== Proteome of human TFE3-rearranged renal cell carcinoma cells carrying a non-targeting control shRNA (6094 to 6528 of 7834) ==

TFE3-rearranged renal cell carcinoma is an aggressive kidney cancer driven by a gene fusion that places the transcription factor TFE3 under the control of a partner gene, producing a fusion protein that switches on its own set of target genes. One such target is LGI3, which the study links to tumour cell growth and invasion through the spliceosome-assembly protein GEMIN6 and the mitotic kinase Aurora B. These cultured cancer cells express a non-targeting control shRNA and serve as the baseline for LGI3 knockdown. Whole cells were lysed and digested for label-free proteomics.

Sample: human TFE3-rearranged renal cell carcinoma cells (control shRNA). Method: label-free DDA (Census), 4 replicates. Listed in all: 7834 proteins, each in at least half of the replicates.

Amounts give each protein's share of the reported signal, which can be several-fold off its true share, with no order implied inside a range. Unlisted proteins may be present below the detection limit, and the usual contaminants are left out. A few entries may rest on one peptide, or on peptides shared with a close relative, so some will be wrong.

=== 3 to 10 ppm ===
ATP-binding cassette sub-family D member 2 (ABCD2) [Q9UBJ2]
Peroxisomal succinyl-coenzyme A thioesterase (ACOT4) [Q8N9L9]
Tartrate-resistant acid phosphatase type 5 (ACP5) [P13686]
Acyl-coenzyme A synthetase ACSM4, mitochondrial (ACSM4) [P0C7M7]
Acetyl-coenzyme A synthetase 2-like, mitochondrial (ACSS1) [Q9NUB1]
Adenosine kinase (ADK) [P55263]
1-acyl-sn-glycerol-3-phosphate acyltransferase delta (AGPAT4) [Q9NRZ5]
UDP-N-acetylglucosamine transferase subunit ALG14 (ALG14) [Q96F25]
Alpha-1,3/1,6-mannosyltransferase ALG2 (ALG2) [Q9H553]
Nucleic acid dioxygenase ALKBH1 (ALKBH1) [Q13686]
tRNA (carboxymethyluridine(34)-5-O)-methyltransferase ALKBH8 (ALKBH8) [Q96BT7]
Arachidonate 5-lipoxygenase-activating protein (ALOX5AP) [P20292]
ALX homeobox protein 1 (ALX1) [Q15699]
AMP deaminase 3 (AMPD3) [Q01432]
Amphiphysin (AMPH) [P49418]
Archaemetzincin-2 (AMZ2) [Q86W34]
Protein angel homolog 2 (ANGEL2) [Q5VTE6]
Ankyrin repeat and IBR domain-containing protein 1 (ANKIB1) [Q9P2G1]
Ankyrin repeat domain-containing protein 26 (ANKRD26) [Q9UPS8]
Putative uncharacterized protein ANP32CP (ANP32CP) [O43423]
AP-1 complex subunit sigma-3 (AP1S3) [Q96PC3]
AP-4 complex subunit beta-1 (AP4B1) [Q9Y6B7]
ADP-ribosylation factor-related protein 1 (ARFRP1) [Q13795]
Protein ARV1 (ARV1) [Q9H2C2]
Activating signal cointegrator 1 complex subunit 2 (ASCC2) [Q9H1I8]
Histone chaperone ASF1A (ASF1A) [Q9Y294]
Copper transport protein ATOX1 (ATOX1) [O00244]
UDP-GalNAc:beta-1,3-N-acetylgalactosaminyltransferase 1 (B3GALNT1) [O75752]
Beta-secretase 2 (BACE2) [Q9Y5Z0]
BAG family molecular chaperone regulator 1 (BAG1) [Q99933]
B-cell CLL/lymphoma 7 protein family member B (BCL7B) [Q9BQE9]
Biogenesis of lysosome-related organelles complex 1 subunit 1 (BLOC1S1) [P78537]
Biogenesis of lysosome-related organelles complex 1 subunit 2 (BLOC1S2) [Q6QNY1]
Flavin reductase (NADPH) (BLVRB) [P30043]
Golgin-45 (BLZF1) [Q9H2G9]
BCL2/adenovirus E1B 19 kDa protein-interacting protein 3-like (BNIP3L) [O60238]
Biorientation of chromosomes in cell division protein 1 (BOD1) [Q96IK1]
Fanconi anemia group J protein (BRIP1) [Q9BX63]
Butyrophilin subfamily 3 member A1 (BTN3A1) [O00481]
Butyrophilin subfamily 3 member A3 (BTN3A3) [O00478]
UPF0696 protein C11orf68 (C11orf68) [Q9H3H3]
C2 domain-containing protein 3 (C2CD3) [Q4AC94]
Uncharacterized protein C6orf132 (C6orf132) [Q5T0Z8]
Uncharacterized protein C6orf47 (C6orf47) [O95873]
Carbonic anhydrase 2 (CA2) [P00918]
CDK2-associated and cullin domain-containing protein 1 (CACUL1) [Q86Y37]
Calpain-7 (CAPN7) [Q9Y6W3]
Calcium-regulated heat-stable protein 1 (CARHSP1) [Q9Y2V2]
Histone-arginine methyltransferase CARM1 (CARM1) [Q86X55]
Caspase-1 (CASP1) [P29466]
Caspase-4 (CASP4) [P49662]
Caspase-8 (CASP8) [Q14790]
Caveolae-associated protein 3 (CAVIN3) [Q969G5]
Coiled-coil domain-containing protein 71L (CCDC71L) [Q8N9Z2]
Coiled-coil domain-containing protein 80 (CCDC80) [Q76M96]
Coiled-coil domain-containing protein 91 (CCDC91) [Q7Z6B0]
Cyclin-T2 (CCNT2) [O60583]
Serine-rich coiled-coil domain-containing protein 2 (CCSER2) [Q9H7U1]
CD302 antigen (CD302) [Q8IX05]
Translation initiation factor eIF2 assembly protein (CDC123) [O75794]
Ubiquitin-conjugating enzyme E2 R1 (CDC34) [P49427]
Cell division cycle-associated 7-like protein (CDCA7L) [Q96GN5]
CDP-diacylglycerol--inositol 3-phosphatidyltransferase (CDIPT) [O14735]
Cyclin-dependent kinase 20 (CDK20) [Q8IZL9]
Cyclin-dependent kinase 2-associated protein 1 (CDK2AP1) [O14519]
Cyclin-dependent kinase 8 (CDK8) [P49336]
Cyclin-dependent kinase-like 5 (CDKL5) [O76039]
Cyclin-dependent kinase inhibitor 2A (CDKN2A) [P42771]
CCAAT/enhancer-binding protein delta (CEBPD) [P49716]
Centromere protein X (CENPX) [A8MT69]
Centrosomal protein of 44 kDa (CEP44) [Q9C0F1]
Centrosomal protein of 97 kDa (CEP97) [Q8IW35]
Inactive glycosyltransferase 25 family member 3 (CERCAM) [Q5T4B2]
Ceramide synthase 6 (CERS6) [Q6ZMG9]
Chondroitin sulfate glucuronyltransferase (CHPF2) [Q9P2E5]
Probable cytosolic iron-sulfur protein assembly protein CIAO1 (CIAO1) [O76071]
Cytosolic iron-sulfur assembly component 2A (CIAO2A) [Q9H5X1]
Claudin-11 (CLDN11) [O75508]
Claudin-3 (CLDN3) [O15551]
Calsyntenin-1 (CLSTN1) [O94985]
CKLF-like MARVEL transmembrane domain-containing protein 7 (CMTM7) [Q96FZ5]
Cyclic nucleotide-gated channel beta-3 (CNGB3) [Q9NQW8]
CCR4-NOT transcription complex subunit 8 (CNOT8) [Q9UFF9]
Consortin (CNST) [Q6PJW8]
Contactin-3 (CNTN3) [Q9P232]
Cordon-bleu protein-like 1 (COBLL1) [Q53SF7]
COMM domain-containing protein 10 (COMMD10) [Q9Y6G5]
Catechol O-methyltransferase domain-containing protein 1 (COMTD1) [Q86VU5]
Atypical kinase COQ8A, mitochondrial (COQ8A) [Q8NI60]
Copine-2 (CPNE2) [Q96FN4]
Copine-5 (CPNE5) [Q9HCH3]
Carboxypeptidase Q (CPQ) [Q9Y646]
Cysteine-rich protein 2 (CRIP2) [P52943]
Lambda-crystallin homolog (CRYL1) [Q9Y2S2]
Casein kinase II subunit alpha 3 (CSNK2A3) [Q8NEV1]
Cystatin-C (CST3) [P01034]
CUE domain-containing protein 2 (CUEDC2) [Q9H467]
CXXC motif containing zinc binding protein (CZIB) [Q9NWV4]
DDB1- and CUL4-associated factor 10 (DCAF10) [Q5QP82]
Discoidin, CUB and LCCL domain-containing protein 1 (DCBLD1) [Q8N8Z6]
mRNA-decapping enzyme 1B (DCP1B) [Q8IZD4]
DCN1-like protein 4 (DCUN1D4) [Q92564]
Triacylglycerol hydrolase DDHD2 (DDHD2) [O94830]
Diacylglycerol kinase alpha (DGKA) [P23743]
Diacylglycerol kinase theta (DGKQ) [P52824]
Diacylglycerol kinase zeta (DGKZ) [Q13574]
Deoxyguanosine kinase, mitochondrial (DGUOK) [Q16854]
Dehydrodolichyl diphosphate synthase complex subunit DHDDS (DHDDS) [Q86SQ9]
Disks large homolog 3 (DLG3) [Q92796]
ATP synthase subunit s, mitochondrial (DMAC2L) [Q99766]
DnaJ homolog subfamily C member 14 (DNAJC14) [Q6Y2X3]
Protein DPCD (DPCD) [Q9BVM2]
Diphthine--ammonia ligase (DPH6) [Q7L8W6]
Dipeptidyl peptidase 8 (DPP8) [Q6V1X1]
Protein Dr1 (DR1) [Q01658]
Developmentally-regulated GTP-binding protein 2 (DRG2) [P55039]
Sister chromatid cohesion protein DCC1 (DSCC1) [Q9BVC3]
EGF-containing fibulin-like extracellular matrix protein 1 (EFEMP1) [Q12805]
Eukaryotic translation initiation factor 1 (EIF1) [P41567]
Glutamyl aminopeptidase (ENPEP) [Q07075]
Ephrin type-A receptor 8 (EPHA8) [P29322]
Epoxide hydrolase 4 (EPHX4) [Q8IUS5]
Nuclease EXOG, mitochondrial (EXOG) [Q9Y2C4]
Histone-lysine N-methyltransferase EZH1 (EZH1) [Q92800]
Tissue factor (F3) [P13726]
Fatty acid desaturase 3 (FADS3) [Q9Y5Q0]
Constitutive coactivator of PPAR-gamma-like protein 2 (FAM120C) [Q9NX05]
Protein FAM210B, mitochondrial (FAM210B) [Q96KR6]
Protein FAM234A (FAM234A) [Q9H0X4]
Protein FAM32A (FAM32A) [Q9Y421]
Protein FAM8A1 (FAM8A1) [Q9UBU6]
FERM, ARHGEF and pleckstrin domain-containing protein 2 (FARP2) [O94887]
Filamin-binding LIM protein 1 (FBLIM1) [Q8WUP2]
FYVE, RhoGEF and PH domain-containing protein 6 (FGD6) [Q6ZV73]
Fibroblast growth factor 2 (FGF2) [P09038]
Formin-like protein 3 (FMNL3) [Q8IVF7]
Forkhead box protein J3 (FOXJ3) [Q9UPW0]
FERM domain-containing protein 8 (FRMD8) [Q9BZ67]
Ferric-chelate reductase 1 (FRRS1) [Q6ZNA5]
FAD-linked sulfhydryl oxidase ALR (GFER) [P55789]
DNA replication complex GINS protein PSF1 (GINS1) [Q14691]
DNA replication complex GINS protein SLD5 (GINS4) [Q9BRT9]
Guanine nucleotide-binding protein G(olf) subunit alpha (GNAL) [P38405]
N-acetylglucosamine-1-phosphotransferase subunit gamma (GNPTG) [Q9UJJ9]
Glycerol-3-phosphate acyltransferase 3 (GPAT3) [Q53EU6]
Glypican-4 (GPC4) [O75487]
Golgi pH regulator B (GPR89B) [P0CG08]
Phospholipid hydroperoxide glutathione peroxidase GPX4 (GPX4) [P36969]
HAUS augmin-like complex subunit 8 (HAUS8) [Q9BT25]
Protein HEG homolog 1 (HEG1) [Q9ULI3]
Putative HERC2-like protein 3 (HERC2P3) [Q9BVR0]
Protein Hikeshi (HIKESHI) [Q53FT3]
Biotin--protein ligase (HLCS) [P50747]
Hepatocyte nuclear factor 1-beta (HNF1B) [P35680]
Homeobox protein Hox-B9 (HOXB9) [P17482]
HCLS1-binding protein 3 (HS1BP3) [Q53T59]
Heparan sulfate glucosamine 3-O-sulfotransferase 4 (HS3ST4) [Q9Y661]
Heat shock factor protein 1 (HSF1) [Q00613]
Protein-S-isoprenylcysteine O-methyltransferase (ICMT) [O60725]
Antiviral innate immune response effector IFIT1 (IFIT1) [P09914]
Interferon-induced transmembrane protein 3 (IFITM3) [Q01628]
Interferon gamma receptor 1 (IFNGR1) [P15260]
Interleukin-6 (IL6) [P05231]
Inhibitor of growth protein 5 (ING5) [Q8WYH8]
Insulin-like peptide INSL6 (INSL6) [Q9Y581]
Protein inturned (INTU) [Q9ULD6]
Iron-sulfur cluster assembly enzyme ISCU (ISCU) [Q9H1K1]
Isochorismatase domain-containing protein 2 (ISOC2) [Q96AB3]
Integrin alpha-7 (ITGA7) [Q13683]
Integrin beta-6 (ITGB6) [P18564]
Integral membrane protein 2C (ITM2C) [Q9NQX7]
Tyrosine-protein kinase JAK2 (JAK2) [O60674]
Bifunctional arginine demethylase and lysyl-hydroxylase JMJD6 (JMJD6) [Q6NYC1]
KAT8 regulatory NSL complex subunit 2 (KANSL2) [Q9H9L4]
KAT8 regulatory NSL complex subunit 3 (KANSL3) [Q9P2N6]
Kelch repeat and BTB domain-containing protein 2 (KBTBD2) [Q8IY47]
BTB/POZ domain-containing protein KCTD2 (KCTD2) [Q14681]
BTB/POZ domain-containing protein KCTD5 (KCTD5) [Q9NXV2]
Kelch domain-containing protein 4 (KLHDC4) [Q8TBB5]
Ragulator complex protein LAMTOR5 (LAMTOR5) [O43504]
Leucine carboxyl methyltransferase 1 (LCMT1) [Q9UIC8]
DNA ligase 4 (LIG4) [P49917]
LIM and senescent cell antigen-like-containing domain protein 4 (LIMS4) [P0CW20]
Protein lin-9 homolog (LIN9) [Q5TKA1]
Limb region 1 protein homolog (LMBR1) [Q8WVP7]
Leucine-rich repeat and calponin homology domain-containing protein 2 (LRCH2) [Q5VUJ6]
Tumor necrosis factor receptor superfamily member 3 (LTBR) [P36941]
Complex III assembly factor LYRM7 (LYRM7) [Q5U5X0]
Mitogen-activated protein kinase kinase kinase 7 (MAP3K7) [O43318]
Mitogen-activated protein kinase 10 (MAPK10) [P53779]
Microtubule-associated protein RP/EB family member 3 (MAPRE3) [Q9UPY8]
Serine/threonine-protein kinase greatwall (MASTL) [Q96GX5]
Methionine adenosyltransferase 2 subunit beta (MAT2B) [Q9NZL9]
Matrilin-2 (MATN2) [O00339]
Chromatin modification-related protein MEAF6 (MEAF6) [Q9HAF1]
Mediator of RNA polymerase II transcription subunit 28 (MED28) [Q9H204]
Mediator of RNA polymerase II transcription subunit 7 (MED7) [O43513]
RNA N(6)-adenosine-methyltransferase METTL16 (METTL16) [Q86W50]
Ribosome assembly protein METTL17, mitochondrial (METTL17) [Q9H7H0]
Major facilitator superfamily domain-containing protein 12 (MFSD12) [Q6NUT3]
Major facilitator superfamily domain-containing protein 6 (MFSD6) [Q6ZSS7]
Major facilitator superfamily domain-containing protein 8 (MFSD8) [Q8NHS3]
Alpha-1,6-mannosyl-glycoprotein 2-beta-N-acetylglucosaminyltransferase (MGAT2) [Q10469]
E3 ubiquitin-protein ligase MGRN1 (MGRN1) [O60291]
Glutathione S-transferase 3, mitochondrial (MGST3) [O14880]
Macrophage migration inhibitory factor (MIF) [P14174]
Protein AF1q (MLLT11) [Q13015]
Methylmalonic aciduria type A protein, mitochondrial (MMAA) [Q8IVH4]
Protein MMP24OS (MMP24OS) [A0A0U1RRL7]
Max-binding protein MNT (MNT) [Q99583]
M-phase phosphoprotein 6 (MPHOSPH6) [Q99547]
Small ribosomal subunit protein uS10m (MRPS10) [P82664]
Small ribosomal subunit protein bS18m (MRPS18C) [Q9Y3D5]
NADH-ubiquinone oxidoreductase chain 4 (MT-ND4) [P03905]
NADH-ubiquinone oxidoreductase chain 5 (MT-ND5) [P03915]
Mdm2-binding protein (MTBP) [Q96DY7]
Myotubularin-related protein 12 (MTMR12) [Q9C0I1]
Myosin light chain 3 (MYL3) [P08590]
Myogenesis-regulating glycosidase (MYORG) [Q6NSJ0]
Alpha-N-acetylgalactosaminidase (NAGA) [P17050]
Nuclear cap-binding protein subunit 2 (NCBP2) [P52298]
NCK-interacting protein with SH3 domain (NCKIPSD) [Q9NZQ3]
NADH dehydrogenase [ubiquinone] iron-sulfur protein 5 (NDUFS5) [O43920]
Serine/threonine-protein kinase Nek7 (NEK7) [Q8TDX7]
Negative elongation factor C/D (NELFCD) [Q8IXH7]
Nuclear factor 1 X-type (NFIX) [Q14938]
Deaminated glutathione amidase (NIT1) [Q86X76]
NKAP-like protein (NKAPL) [Q5M9Q1]
Nucleoside diphosphate kinase 6 (NME6) [O75414]
Ribosome biogenesis protein NOP53 (NOP53) [Q9NZM5]
Nucleolar protein 9 (NOP9) [Q86U38]
Probable aminopeptidase NPEPL1 (NPEPL1) [Q8NDH3]
Ribosyldihydronicotinamide dehydrogenase [quinone] (NQO2) [P16083]
Nuclear respiratory factor 1 (NRF1) [Q16656]
Nurim (NRM) [Q8IXM6]
Acyl-coenzyme A diphosphatase NUDT19 (NUDT19) [A8MXV4]
FMR1-interacting protein NUFIP1 (NUFIP1) [Q9UHK0]
Numb-like protein (NUMBL) [Q9Y6R0]
Nucleoredoxin (NXN) [Q6DKJ4]
ORC ubiquitin ligase 1 (OBI1) [Q5W0B1]
Outer dense fiber protein 2 (ODF2) [Q5BJF6]
Metalloendopeptidase OMA1, mitochondrial (OMA1) [Q96E52]
Oxysterol-binding protein-related protein 6 (OSBPL6) [Q9BZF3]
Deubiquitinase OTUD6B (OTUD6B) [Q8N6M0]
OTU domain-containing protein 7A (OTUD7A) [Q8TE49]
Esterase OVCA2 (OVCA2) [Q8WZ82]
Poly(ADP-ribose) glycohydrolase (PARG) [Q86W56]
Paired box protein Pax-6 (PAX6) [P26367]
Protocadherin gamma-C3 (PCDHGC3) [Q9UN70]
Programmed cell death protein 2-like (PDCD2L) [Q9BRP1]
Platelet-derived growth factor receptor alpha (PDGFRA) [P16234]
Platelet-derived growth factor receptor beta (PDGFRB) [P09619]
Pyruvate dehydrogenase E1 component subunit alpha, testis-specific form, mitochondrial (PDHA2) [P29803]
Probable phosphoglycerate mutase 4 (PGAM4) [Q8N0Y7]
Protein PHTF1 (PHTF1) [Q9UMS5]
Phosphatidylinositol 4-kinase type 2-beta (PI4K2B) [Q8TCG2]
Peptidyl-prolyl cis-trans isomerase NIMA-interacting 1 (PIN1) [Q13526]
Pleckstrin homology domain-containing family G member 4B (PLEKHG4B) [Q96PX9]
Centrosomal protein POC5 (POC5) [Q8NA72]
Podocalyxin (PODXL) [O00592]
Podocalyxin-like protein 2 (PODXL2) [Q9NZ53]
Protein O-glucosyltransferase 3 (POGLUT3) [Q7Z4H8]
DNA-directed RNA polymerases I and III subunit RPAC2 (POLR1D) [P0DPB6]
DNA-directed RNA polymerase III subunit RPC7-like (POLR3GL) [Q9BT43]
Protein O-linked-mannose beta-1,4-N-acetylglucosaminyltransferase 2 (POMGNT2) [Q8NAT1]
Serine/threonine-protein phosphatase 2A 55 kDa regulatory subunit B delta isoform (PPP2R2D) [Q66LE6]
Serine/threonine-protein phosphatase 2A 56 kDa regulatory subunit gamma isoform (PPP2R5C) [Q13362]
Calcineurin subunit B type 1 (PPP3R1) [P63098]
Serine/threonine-protein phosphatase 4 catalytic subunit (PPP4C) [P60510]
Inactive tyrosine-protein kinase PRAG1 (PRAG1) [Q86YV5]
Lysosomal Pro-X carboxypeptidase (PRCP) [P42785]
Prolyl endopeptidase-like (PREPL) [Q4J6C6]
PH and SEC7 domain-containing protein 3 (PSD3) [Q9NYI0]
26S proteasome non-ATPase regulatory subunit 8 (PSMD8) [P48556]
Protein tyrosine phosphatase type IVA 2 (PTP4A2) [Q12974]
Receptor-type tyrosine-protein phosphatase S (PTPRS) [Q13332]
tRNA pseudouridine synthase-like 1 (PUSL1) [Q8N0Z8]
Geranylgeranyl transferase type-2 subunit beta (RABGGTB) [P53611]
RalA-binding protein 1 (RALBP1) [Q15311]
Serine hydrolase RBBP9 (RBBP9) [O75884]
Ribokinase (RBKS) [Q9H477]
RNA-binding protein 24 (RBM24) [Q9BX46]
RNA-binding protein 42 (RBM42) [Q9BTD8]
RNA-binding motif, single-stranded-interacting protein 3 (RBMS3) [Q6XE24]
RNA-binding motif protein, X-linked-like-2 (RBMXL2) [O75526]
Retinoid-binding protein 7 (RBP7) [Q96R05]
Retinol dehydrogenase 10 (RDH10) [Q8IZV5]
Transcription factor RelB (RELB) [Q01201]
DNA-binding protein RFX7 (RFX7) [Q2KHR2]
RILP-like protein 2 (RILPL2) [Q969X0]
RAB7A-interacting MON1-CCZ1 complex subunit 1 (RIMOC1) [A6NDU8]
Regulator of MON1-CCZ1 complex (RMC1) [Q96DM3]
E3 ubiquitin-protein ligase RNF113A (RNF113A) [O15541]
E3 ubiquitin-protein ligase RNF126 (RNF126) [Q9BV68]
E3 ubiquitin-protein ligase RNF31 (RNF31) [Q96EP0]
E3 ubiquitin-protein ligase RNF5 (RNF5) [Q99942]
RNA-binding region-containing protein 3 (RNPC3) [Q96LT9]
Tyrosine-protein kinase transmembrane receptor ROR2 (ROR2) [Q01974]
Ribosome production factor 2 homolog (RPF2) [Q9H7B2]
Ribosomal protein S6 kinase alpha-6 (RPS6KA6) [Q9UK32]
Ribosomal protein S6 kinase beta-2 (RPS6KB2) [Q9UBS0]
Sec1 family domain-containing protein 2 (SCFD2) [Q8WU76]
Syndecan-2 (SDC2) [P34741]
Serine dehydratase-like (SDSL) [Q96GA7]
SEC14-like protein 2 (SEC14L2) [O76054]
Protein adenylyltransferase SelO, mitochondrial (SELENOO) [Q9BVL4]
Semaphorin-3C (SEMA3C) [Q99985]
Sentrin-specific protease 5 (SENP5) [Q96HI0]
Sentrin-specific protease 7 (SENP7) [Q9BQF6]
Histone-lysine N-methyltransferase SETD7 (SETD7) [Q8WTS6]
Vesicle transport protein SFT2C (SFT2D3) [Q587I9]
Sharpin (SHARPIN) [Q9H0F6]
Sialate O-acetylesterase (SIAE) [Q9HAT2]
Signal-regulatory protein beta-1 (SIRPB1) [O00241]
NAD-dependent protein deacetylase sirtuin-2 (SIRT2) [Q8IXJ6]
SKA complex subunit 1 (SKA1) [Q96BD8]
Spindle and kinetochore-associated protein 3 (SKA3) [Q8IX90]
Excitatory amino acid transporter 1 (SLC1A3) [P43003]
Solute carrier family 25 member 44 (SLC25A44) [Q96H78]
Sulfate transporter (SLC26A2) [P50443]
Proton myo-inositol cotransporter (SLC2A13) [Q96QE2]
Proton-coupled zinc antiporter SLC30A1 (SLC30A1) [Q9Y6M5]
UDP-galactose translocator (SLC35A2) [P78381]
Solute carrier family 35 member F2 (SLC35F2) [Q8IXU6]
Sodium-coupled neutral amino acid symporter 2 (SLC38A2) [Q96QD8]
Solute carrier family 41 member 1 (SLC41A1) [Q8IVJ1]
Choline transporter-like protein 2 (SLC44A2) [Q8IWA5]
Solute carrier family 52, riboflavin transporter, member 2 (SLC52A2) [Q9HAB3]
Solute carrier family 67 member A1 (SLC67A1) [Q96BI1]
Sodium- and chloride-dependent taurine transporter (SLC6A6) [P31641]
Slit homolog 1 protein (SLIT1) [O75093]
Protein SLX4IP (SLX4IP) [Q5VYV7]
Nonsense-mediated mRNA decay factor SMG9 (SMG9) [Q9H0W8]
Cyclic GMP-AMP phosphodiesterase SMPDL3A (SMPDL3A) [Q92484]
Synaptosomal-associated protein 47 (SNAP47) [Q5SQN1]
Sorting nexin-25 (SNX25) [Q9H3E2]
Sorting nexin-29 (SNX29) [Q8TEQ0]
Sorting nexin-7 (SNX7) [Q9UNH6]
Ankyrin repeat domain-containing protein SOWAHC (SOWAHC) [Q53LP3]
SPARC (SPARC) [P09486]
Kunitz-type protease inhibitor 2 (SPINT2) [O43291]
Signal peptide peptidase-like 2A (SPPL2A) [Q8TCT8]
SPRY domain-containing protein 7 (SPRYD7) [Q5W111]
SRSF protein kinase 3 (SRPK3) [Q9UPE1]
Signal transducing adapter molecule 2 (STAM2) [O75886]
StAR-related lipid transfer protein 3 (STARD3) [Q14849]
Serine/threonine-protein kinase 38 (STK38) [Q15208]
Stathmin-4 (STMN4) [Q9H169]
Striatin-interacting protein 1 (STRIP1) [Q5VSL9]
Steryl-sulfatase (STS) [P08842]
Syntaxin-11 (STX11) [O75558]
Syntaxin-binding protein 4 (STXBP4) [Q6ZWJ1]
Histone-lysine N-methyltransferase SUV39H2 (SUV39H2) [Q9H5I1]
Synaptojanin-1 (SYNJ1) [O43426]
Transcriptional adapter 1 (TADA1) [Q96BN2]
Transcriptional adapter 2-beta (TADA2B) [Q86TJ2]
Transcription initiation factor TFIID subunit 10 (TAF10) [Q12962]
TATA box-binding protein-associated factor RNA polymerase I subunit B (TAF1B) [Q53T94]
Transcription initiation factor TFIID subunit 8 (TAF8) [Q7Z7C8]
Transmembrane anterior posterior transformation protein 1 homolog (TAPT1) [Q6NXT6]
RISC-loading complex subunit TARBP2 (TARBP2) [Q15633]
TBC1 domain family member 13 (TBC1D13) [Q9NVG8]
Transcription elongation factor A protein-like 3 (TCEAL3) [Q969E4]
Tectonic-2 (TCTN2) [Q96GX1]
Tectonic-3 (TCTN3) [Q6NUS6]
Tyrosyl-DNA phosphodiesterase 1 (TDP1) [Q9NUW8]
Telomeric repeat-binding factor 1 (TERF1) [P54274]
Transforming growth factor beta-1-induced transcript 1 protein (TGFB1I1) [O43294]
Transforming growth factor-beta receptor-associated protein 1 (TGFBRAP1) [Q8WUH2]
Trimethylguanosine synthase (TGS1) [Q96RS0]
Thrombospondin type-1 domain-containing protein 7A (THSD7A) [Q9UPZ6]
Mitochondrial import inner membrane translocase subunit Tim29 (TIMM29) [Q9BSF4]
Mitochondrial import inner membrane translocase subunit Tim9 (TIMM9) [Q9Y5J7]
TERF1-interacting nuclear factor 2 (TINF2) [Q9BSI4]
Protein TMED8 (TMED8) [Q6PL24]
Transmembrane protein 161B (TMEM161B) [Q8NDZ6]
Transmembrane protein 185A (TMEM185A) [Q8NFB2]
Transmembrane protein 186 (TMEM186) [Q96B77]
Membralin (TMEM259) [Q4ZIN3]
Tumor necrosis factor receptor superfamily member 10D (TNFRSF10D) [Q9UBN6]
Tumor necrosis factor receptor superfamily member 9 (TNFRSF9) [Q07011]
Tumor necrosis factor ligand superfamily member 10 (TNFSF10) [P50591]
TOM1-like protein 1 (TOM1L1) [O75674]
DNA topoisomerase 3-beta-1 (TOP3B) [O95985]
TRAF3-interacting protein 1 (TRAF3IP1) [Q8TDR0]
Trafficking protein particle complex subunit 5 (TRAPPC5) [Q8IUR0]
Three-prime repair exonuclease 1 (TREX1) [Q9NSU2]
TP53-regulated inhibitor of apoptosis 1 (TRIAP1) [O43715]
E3 ubiquitin-protein ligase TRIM13 (TRIM13) [O60858]
Tripartite motif-containing protein 16 (TRIM16) [O95361]
E3 ubiquitin-protein ligase TRIM22 (TRIM22) [Q8IYM9]
E3 ubiquitin-protein ligase TRIM36 (TRIM36) [Q9NQ86]
Tripartite motif-containing protein 44 (TRIM44) [Q96DX7]
Tripartite motif-containing protein 5 (TRIM5) [Q9C035]
E3 ubiquitin-protein ligase TRIM8 (TRIM8) [Q9BZR9]
Mitochondrial tRNA-specific 2-thiouridylase 1 (TRMU) [O75648]
Tetraspanin-14 (TSPAN14) [Q8NG11]
TELO2-interacting protein 2 (TTI2) [Q6NXR4]
Tubulin-like protein alpha-4B (TUBA4B) [Q9H853]
Thioredoxin domain-containing protein 15 (TXNDC15) [Q96J42]
Thioredoxin-like protein 4A (TXNL4A) [P83876]
Ubiquitin-conjugating enzyme E2 E3 (UBE2E3) [Q969T4]
Ubinuclein-2 (UBN2) [Q6ZU65]
E3 ubiquitin-protein ligase UBR3 (UBR3) [Q6ZT12]
UBX domain-containing protein 8 (UBXN8) [O00124]
Serine/threonine-protein kinase ULK1 (ULK1) [O75385]
Upstream stimulatory factor 1 (USF1) [P22415]
Ubiquitin carboxyl-terminal hydrolase 13 (USP13) [Q92995]
Ubiquitin carboxyl-terminal hydrolase 22 (USP22) [Q9UPT9]
Vesicle-associated membrane protein 4 (VAMP4) [O75379]
Vacuolar protein sorting-associated protein 26C (VPS26C) [O14972]
V-type immunoglobulin domain-containing suppressor of T-cell activation (VSIR) [Q9H7M9]
GATOR2 complex protein WDR24 (WDR24) [Q96S15]
WD repeat, SAM and U-box domain-containing protein 1 (WDSUB1) [Q8N9V3]
WD repeat domain phosphoinositide-interacting protein 2 (WIPI2) [Q9Y4P8]
Serine/threonine-protein kinase WNK4 (WNK4) [Q96J92]
DNA repair protein complementing XP-A cells (XPA) [P23025]
Protein yippee-like 5 (YPEL5) [P62699]
Zinc finger and BTB domain-containing protein 1 (ZBTB1) [Q9Y2K1]
Zinc finger and BTB domain-containing protein 14 (ZBTB14) [O43829]
Zinc finger CCCH domain-containing protein 3 (ZC3H3) [Q8IXZ2]
Zinc finger CCCH domain-containing protein 6 (ZC3H6) [P61129]
Palmitoyltransferase ZDHHC18 (ZDHHC18) [Q9NUE0]
Palmitoyltransferase ZDHHC20 (ZDHHC20) [Q5W0Z9]
AN1-type zinc finger protein 3 (ZFAND3) [Q9H8U3]
Zinc finger protein 131 (ZNF131) [P52739]
Zinc finger protein OZF (ZNF146) [Q15072]
Zinc finger protein 280D (ZNF280D) [Q6N043]
Zinc finger protein 597 (ZNF597) [Q96LX8]
Zinc finger protein 600 (ZNF600) [Q6ZNG1]
Zinc finger protein 787 (ZNF787) [Q6DD87]
Zinc finger protein 844 (ZNF844) [Q08AG5]
E3 ubiquitin-protein ligase ZNRF2 (ZNRF2) [Q8NHG8]
Protein zwilch homolog (ZWILCH) [Q9H900]
ZZ-type zinc finger-containing protein 3 (ZZZ3) [Q8IYH5]